== BTB domain-containing protein (C25A11.2) in Caenorhabditis elegans ==

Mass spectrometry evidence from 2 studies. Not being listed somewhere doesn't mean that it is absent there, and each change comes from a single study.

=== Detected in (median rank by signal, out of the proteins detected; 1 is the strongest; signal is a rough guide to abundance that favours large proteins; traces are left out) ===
whole animal	#3000 of 6000 (1 study)

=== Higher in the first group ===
adult day 12 vs adult day 2, both control RNAi, in whole adult Caenorhabditis elegans worms fed E. coli HT115: 1.5x (n=5)

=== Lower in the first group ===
tif-1A RNAi vs control RNAi at adult day 12, in whole adult Caenorhabditis elegans worms fed E. coli HT115: 1.6x (n=5)